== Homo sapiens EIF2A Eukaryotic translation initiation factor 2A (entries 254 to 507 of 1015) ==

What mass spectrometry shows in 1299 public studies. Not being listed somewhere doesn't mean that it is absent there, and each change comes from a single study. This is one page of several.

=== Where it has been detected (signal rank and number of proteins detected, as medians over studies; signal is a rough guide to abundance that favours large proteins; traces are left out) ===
HaCaT cells; #860 of 3900 (7 studies, 320 to 1200)
RT-112 cells; #700 of 2600 (2 studies, 380 to 1000)
intermediate monocytes; #890 of 4100 (1 study)
KG-1a cells; #1100 of 6000 (1 study)
LP-1 cells; #1300 of 8100 (1 study)
neural stem cells; #1300 of 8400 (2 studies, 1100 to 1500)
786-O cells; #560 of 1600 (3 studies, 330 to 780)
JSQ-3 cells; #800 of 3300 (1 study)
fibroblasts (Homo sapiens with Human betaherpesvirus 5); #1200 of 6900 (1 study)
pericytes; #1100 of 6500 (1 study)
embryoid bodies; #1200 of 7200 (1 study)
Huh7 cells (Homo sapiens with Severe acute respiratory syndrome coronavirus 2); #1100 of 5900 (2 studies, 840 to 1300)
tumor pericytes; #1000 of 5600 (1 study)
SK-N-SH cells (Homo sapiens with Severe acute respiratory syndrome coronavirus 2); #960 of 4600 (1 study)
SET-2 cells; #1100 of 5900 (1 study)
NUGC cells; #670 of 2200 (1 study)
BT-549 cells; #1100 of 5900 (4 studies, 670 to 1500)
D283 Med cells; #1400 of 9600 (1 study)
A2780 cells; #1100 of 6100 (4 studies, 480 to 1300)
VL-17A cells; #1100 of 6100 (1 study)
H441 cells; #1200 of 7600 (3 studies, 860 to 1300)
PC-3 and PC-3M cells; #730 of 2600 (1 study)
iPSC-derived neural cells; #1300 of 8300 (1 study)
NB1 cells; #1300 of 8300 (2 studies, 1000 to 1600)
B-ALL cells; #610 of 1800 (1 study)
Kasumi-1 cells; #960 of 4500 (3 studies, 510 to 1000)
UT-7 cells; #1100 of 5900 (1 study)
MCF-7 cells; #980 of 4600 (33 studies, middle half 830 to 1200)
SK-MEL-239 cells; #990 of 4700 (1 study)
AGS cells; #1100 of 5300 (3 studies, 1000 to 1200)
OE19 cells; #830 of 3200 (1 study)
ChiPS4 cells; #910 of 3900 (1 study)
AML cells; #1100 of 5800 (4 studies, 660 to 3100)
Caki-1 cells; #780 of 2800 (2 studies, 700 to 860)
LOUCY cells; #890 of 3600 (1 study)
liver sinusoidal endothelial cells; #1200 of 6800 (1 study)
HUVEC; #1100 of 6000 (7 studies, 540 to 1700)
MDA-MB-415 cells; #940 of 4000 (1 study)
SQ20B cells; #840 of 3200 (1 study)
HFF-1 cells (Homo sapiens with Human betaherpesvirus 5); #1100 of 5100 (1 study)
U-87 MG cells; #1100 of 5200 (4 studies, 970 to 1400)
Ewing sarcoma cells; #1300 of 7300 (1 study)
induced neurons; #1100 of 5900 (5 studies, 400 to 1600)
meibomian gland carcinoma cells; #920 of 3800 (1 study)
PL45 cells; #750 of 2500 (1 study)
heart left ventricle; #1200 of 6800 (2 studies, 970 to 1500)
293T cells; #1100 of 5400 (2 studies, 960 to 1200)
THP-1 macrophages; #1000 of 4800 (8 studies, middle half 820 to 1200)
CD4+ T cells; #1300 of 7700 (3 studies, 1200 to 1700)
gingival fibroblasts (Homo sapiens with Human alphaherpesvirus 1); #1100 of 5200 (1 study)
HEK293A cells; #1000 of 4400 (1 study)
esophageal epithelium; #760 of 2500 (1 study)
HCT116 cells; #1100 of 5100 (34 studies, middle half 790 to 1300)
T24 cells; #1000 of 4400 (4 studies, 330 to 1300)
LN-229 cells; #810 of 2900 (1 study)
MCF10A cells; #1000 of 4500 (10 studies, middle half 730 to 1300)
MDA-MB-231 cells; #1000 of 4300 (38 studies, middle half 720 to 1400)
H9 embryonic stem cells; #1000 of 4600 (1 study)
PEER cells; #890 of 3400 (1 study)
oocytes; #670 of 1900 (1 study)
Ishikawa cells; #1100 of 5400 (2 studies, 680 to 1600)
ME-1 cells; #1200 of 5800 (1 study)
RCC4 cells; #1200 of 6300 (1 study)
NCI-H1650 cells; #890 of 3300 (1 study)
HSB-2 cells; #890 of 3300 (1 study)
HFE cells; #640 of 1700 (1 study)
SUIT-2 cells; #750 of 2300 (2 studies, 620 to 880)
pleura; #1200 of 5500 (1 study)
VCaP cells; #1200 of 6300 (2 studies, 1100 to 1300)
PNT1A cells; #1100 of 5300 (1 study)
A549 cells (Homo sapiens with Severe acute respiratory syndrome coronavirus 2); #1000 of 4100 (4 studies, 750 to 1500)
MKN45 cells; #780 of 2400 (1 study)
SK-N-SH cells (Homo sapiens with West Nile virus); #890 of 3200 (1 study)
K562 cells; #1200 of 5900 (23 studies, middle half 840 to 1500)
ML-2 cells; #1200 of 5800 (1 study)
RS4;11 cells; #1200 of 5800 (1 study)
AsPC-1 cells; #1000 of 4000 (3 studies, 890 to 1400)
AC16 cells (Homo sapiens with Severe acute respiratory syndrome coronavirus 2); #1000 of 4400 (1 study)
Huh7 cells; #1300 of 7200 (11 studies, middle half 1200 to 1700)
THP-1 macrophages (Homo sapiens with Vaccinia virus); #1300 of 7200 (1 study)
bone marrow plasma cells; #1100 of 4900 (2 studies, 660 to 1600)
brain endothelial cells; #1500 of 8500 (1 study)
organotypic epidermis; #1300 of 6700 (1 study)
HEK293T cells; #1100 of 5100 (48 studies, middle half 900 to 1500)
SK-N-SH cells (Homo sapiens with Japanese encephalitis virus); #900 of 3200 (1 study)
NT2 cells; #1200 of 6100 (2 studies, 1100 to 1400)
dental pulp stem cells; #1100 of 4400 (1 study)
HPB-ALL cells; #920 of 3200 (1 study)
RERF-LC-KJ cells; #920 of 3300 (1 study)
Huh7 cells (Homo sapiens with MERS coronavirus); #1300 of 6900 (1 study)
RPE1 cells; #890 of 3000 (5 studies, 550 to 1500)
LX-2 cells; #1400 of 7300 (2 studies, 1300 to 1500)
Huh1 cells; #1200 of 5900 (2 studies, 1100 to 1400)
dermal lymphatic endothelial cells; #1100 of 4600 (1 study)
LN-18 cells; #770 of 2300 (1 study)
MNT-1 cells; #1200 of 5800 (2 studies, 1000 to 1500)
germinal vesicle oocytes; #1300 of 6000 (1 study)
RPTEC/TERT1 cells; #940 of 3300 (2 studies, 860 to 1000)
Hs 766T cells; #800 of 2400 (2 studies, 720 to 880)
KARPAS-45 cells; #950 of 3400 (1 study)
iPSC-derived neuronal cells; #1400 of 7600 (1 study)
T-REx-293 cells; #1400 of 7100 (2 studies, 910 to 1800)
WaGa cells (Homo sapiens with Merkel cell polyomavirus); #1100 of 4200 (1 study)
BE(2)-C cells; #1200 of 5400 (2 studies, 1000 to 1400)
OSU-CLL cells; #480 of 840 (1 study)
trophoblast stem cells; #1200 of 5200 (2 studies, 1100 to 1300)
Expi293F cells; #960 of 3400 (1 study)
HPAC cells; #810 of 2400 (3 studies, 670 to 1300)
T-ALL cells; #1100 of 4800 (2 studies, 1100 to 1200)
exocrine pancreas parenchyma; #1300 of 5900 (1 study)
aortic endothelial cells; #1300 of 6100 (2 studies, 1200 to 1400)
Huh7 cells (Homo sapiens with SARS coronavirus); #1300 of 6500 (1 study)
OE33 cells; #1100 of 4600 (2 studies, 940 to 1300)
MCF7-TR cells; #590 of 1300 (1 study)
bronchial epithelial cells (Homo sapiens with Severe acute respiratory syndrome coronavirus 2); #1200 of 5400 (1 study)
bronchial epithelial cells (Homo sapiens with Severe acute respiratory syndrome-related coronavirus); #1200 of 5400 (1 study)
EOL-1 cells; #1300 of 5900 (1 study)
MOLM-13 cells; #1200 of 4800 (4 studies, 1000 to 1200)
OVCAR-8 cells; #1300 of 6000 (3 studies, 480 to 1700)
bone marrow mesenchymal stem cells; #1100 of 4000 (3 studies, 560 to 1200)
internal thoracic artery endothelial cells; #920 of 3000 (1 study)
Flp-In 293 cells; #1500 of 7700 (1 study)
head and neck squamous cell carcinoma tumor; #1600 of 9200 (1 study)
OECM-1 cells; #1400 of 6700 (1 study)
HSC-6 cells; #960 of 3200 (1 study)
tumor; #1300 of 6200 (1 study)
EBC-1 cells; #1400 of 7100 (1 study)
cancer-associated fibroblasts; #1400 of 6700 (2 studies, 1300 to 1500)
MIA PaCa-2 cells; #1200 of 5200 (12 studies, middle half 1100 to 1500)
synovial membrane; #1400 of 7000 (1 study)
ALL-SIL cells; #990 of 3300 (1 study)
blastocyst; #1300 of 5800 (1 study)
A549-ACE2 cells (Homo sapiens with Severe acute respiratory syndrome-related coronavirus); #1300 of 5700 (1 study)
iPSC-derived retinal pigment epithelium; #1500 of 7600 (1 study)
lung tumor; #1200 of 4700 (5 studies, 800 to 3700)
UPMM3 cells; #990 of 3200 (1 study)
ovarian tumor; #1500 of 7300 (3 studies, 1300 to 1900)
OKF6/TERT1 cells; #1100 of 4100 (1 study)
SK-N-SH cells; #1000 of 3300 (1 study)
colon; #1200 of 4400 (6 studies, 860 to 2500)
activated CD4+ T cells; #1000 of 3400 (1 study)
pericytes (Homo sapiens with Human immunodeficiency virus 1 with Severe acute respiratory syndrome coronavirus 2); #1400 of 6500 (1 study)
HEK293 cells; #1300 of 5700 (50 studies, middle half 1100 to 1800)
triple-negative breast cancer cells; #840 of 2300 (1 study)
Capan-2 cells; #860 of 2400 (3 studies, 550 to 1300)
iPS cells; #1000 of 3400 (5 studies, 900 to 1100)
HGEK-16 gingival keratinocytes (Homo sapiens with Aggregatibacter aphrophilus); #1000 of 3300 (1 study)
HPDE cells; #890 of 2500 (1 study)
HL-60 cells; #1100 of 3800 (5 studies, 700 to 2000)
bone marrow reticulocytes; #740 of 1700 (1 study)
HepG2 cells; #1400 of 5800 (21 studies, middle half 1200 to 1600)
RC-K8 cells; #1600 of 7800 (1 study)
HFE145 cells; #870 of 2400 (1 study)
H226 cells; #1000 of 3100 (1 study)
LPS141 cells; #1500 of 6600 (1 study)
glioblastoma stem cells; #1000 of 3400 (1 study)
dermal fibroblasts; #1300 of 5300 (10 studies, middle half 1200 to 1800)
WM239A cells; #1500 of 7200 (1 study)
OVSAHO cells; #1300 of 5000 (1 study)
limbal epithelial stem cells; #1100 of 4100 (1 study)
pancreas; #1100 of 3600 (6 studies, 790 to 2400)
skin fibroblasts; #1100 of 3900 (8 studies, middle half 740 to 1400)
cerebral organoids; #1400 of 6100 (7 studies, 990 to 2900)
iPSC-derived astrocytes (Homo sapiens with JC polyomavirus); #1600 of 7600 (1 study)
melanoma; #1600 of 7300 (3 studies, 840 to 2500)
HepAD38 cells; #1200 of 4400 (1 study)
iPSC-derived cardiac cells; #1500 of 6800 (1 study)
lung endothelial cells; #1700 of 8500 (1 study)
pericytes (Homo sapiens with Severe acute respiratory syndrome coronavirus 2); #1500 of 6500 (1 study)
KURAMOCHI cells; #1300 of 5100 (1 study)
HD-MB03 cells; #1200 of 4300 (2 studies, 1100 to 1300)
oral squamous cell carcinoma; #1200 of 4600 (1 study)
Burkitt lymphoma tumor; #1300 of 4900 (1 study)
kidney endothelial cells; #1700 of 8500 (1 study)
umbilical vein endothelial cells; #1400 of 5400 (5 studies, 570 to 1700)
iPSC-derived neurons; #1500 of 6800 (6 studies, 900 to 2600)
lentoid bodies; #1700 of 8700 (1 study)
NCI-H2030 cells; #1400 of 5600 (2 studies, 1200 to 1600)
RD cells; #1600 of 7700 (2 studies, 1500 to 1700)
blood platelets; #1100 of 3700 (2 studies, 970 to 1300)
CFPAC-1 cells; #870 of 2200 (2 studies, 740 to 1000)
SeAx cells; #1100 of 3500 (1 study)
NB4 cells; #1300 of 4900 (2 studies, 930 to 1700)
OMM2.5 cells; #1100 of 3400 (1 study)
coronary artery endothelial cells; #1300 of 4700 (3 studies, 670 to 1300)
HGEK-16 gingival keratinocytes; #1000 of 3100 (1 study)
pluripotent stem cells; #1400 of 5600 (1 study)
adipose-derived stem cells; #1000 of 3100 (1 study)
esophagus; #1300 of 4600 (4 studies, 800 to 2500)
C1R cells; #900 of 2200 (1 study)
keratinocytes; #1200 of 4100 (6 studies, 410 to 1800)
exocrine pancreas; #1500 of 5800 (2 studies, 980 to 1900)
iPSC-derived dopaminergic neurons; #1800 of 8800 (1 study)
skeletal muscle myotubes; #1100 of 3400 (2 studies, 960 to 1300)
UPMD2 cells; #1100 of 3200 (1 study)
endothelial colony forming cells; #1800 of 8300 (1 study)
temporal lobe; #1200 of 3800 (1 study)
UPMM2 cells; #1100 of 3000 (1 study)
skin organoid epidermis; #1600 of 7100 (1 study)
KGN cells; #1200 of 4100 (3 studies, 880 to 1500)
SCC-25 cells; #1100 of 3300 (1 study)
HGEK-16 gingival keratinocytes (Homo sapiens with Aggregatibacter actinomycetemcomitans); #1100 of 3300 (1 study)
Tig120 fibroblasts; #1200 of 3500 (1 study)
SEM cells; #1800 of 8100 (1 study)
JHOC-5 cells; #1600 of 6900 (2 studies, 1300 to 2000)
iPSC-derived cardiomyocyte differentiation culture; #1300 of 4400 (1 study)
CD8+ CAR-T cells; #1600 of 6400 (1 study)
BPH1 cells; #780 of 1600 (1 study)
iPSC-derived endothelial cells; #1600 of 6700 (1 study)
liver endothelial cells; #1800 of 8400 (1 study)
medulloblastoma; #1700 of 7700 (2 studies, 1700 to 1800)
ACH-3P cells; #1000 of 2600 (1 study)
tonsil; #1400 of 5000 (1 study)
lung; #1400 of 5300 (6 studies, 1100 to 2900)
granulosa cells; #1300 of 4000 (4 studies, 1200 to 1500)
leukemic stem/progenitor cells; #1800 of 7800 (1 study)
blood outgrowth endothelial cells; #1800 of 8300 (1 study)
SUP-T1 cells; #1000 of 2700 (2 studies, 1000 to 1100)
pancreatic stroma; #1500 of 5300 (1 study)
myoblasts (Homo sapiens with Zika virus); #1100 of 3300 (1 study)
CaOV3 cells; #1400 of 5000 (1 study)
BxPC-3 cells; #1200 of 3300 (3 studies, 460 to 1200)
acute myeloid leukemia cells; #1300 of 4300 (1 study)
Flp-In T-REx 293 cells; #1800 of 8300 (1 study)
BT-20 cells; #1600 of 6000 (2 studies, 1300 to 1900)
medulloblastoma tumor; #1800 of 8300 (1 study)
differentiated neural progenitor cells; #1600 of 5900 (1 study)
iPSC-derived cardiomyocytes; #1600 of 6000 (7 studies, 1200 to 2600)
oral squamous cell carcinoma tissue; #840 of 1700 (1 study)
HK-2 cells; #1400 of 4600 (2 studies, 660 to 2100)
diffuse intrinsic pontine glioma cells; #1200 of 3300 (1 study)
PeTa cells; #1200 of 3700 (1 study)
OV81.2 cells; #1700 of 7200 (1 study)
HGEK-16 gingival keratinocytes (Homo sapiens with Aggregatibacter aphrophilus with Aggregatibacter actinomycetemcomitans); #1200 of 3300 (1 study)
bronchial epithelial cells; #1300 of 3700 (3 studies, 870 to 1400)
SNU-475 cells; #660 of 1000 (1 study)
PANC-1 and stellate cell co-culture; #970 of 2200 (1 study)
soleus muscle; #1400 of 4700 (2 studies)
bone marrow stromal stem cells; #1300 of 3700 (1 study)
HEK293 Flp-In cells; #1900 of 8400 (1 study)
iPSC-derived myoblasts; #1600 of 5700 (1 study)
T cells; #1300 of 3900 (6 studies, 520 to 2100)
blood serum; #760 of 1300 (1 study)
CD4+CCR6+ T cells; #1500 of 5000 (1 study)
KM12SM cells; #1700 of 6700 (1 study)
bone marrow mesenchymal stromal cells; #1500 of 4800 (2 studies, 1300 to 1700)
aortic smooth muscle cells; #1500 of 5300 (1 study)
pancreatic tumor; #1900 of 7600 (3 studies, 1200 to 2100)
cardiac endothelial cells; #1900 of 8400 (1 study)
HFF-1 cells; #1500 of 4700 (4 studies, 810 to 1700)
colorectal cancer organoids; #1700 of 6200 (3 studies, 830 to 2100)
MEG-01 cells; #1800 of 7300 (2 studies, 1200 to 2400)
neural progenitor cells; #1700 of 6500 (4 studies, 900 to 2400)
IGROV1 cells; #1600 of 5200 (1 study)